== Os01g0158200, Carboxypeptidase in Oryza sativa ==

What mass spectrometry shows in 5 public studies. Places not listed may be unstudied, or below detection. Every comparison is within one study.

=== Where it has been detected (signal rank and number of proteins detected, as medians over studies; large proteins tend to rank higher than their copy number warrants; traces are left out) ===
leaf [no. 1900 of 7500 (3 studies, 1700 to 3100)]
shoot [no. 2100 of 4300 (1 study)]
seedling [no. 2200 of 4200 (1 study)]
shoot (Oryza sativa with Rhizoctonia solani) [no. 2300 of 4300 (1 study)]

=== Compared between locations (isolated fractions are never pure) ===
Oryza sativa; seed vs leaf: 6.5-fold lower (n=3)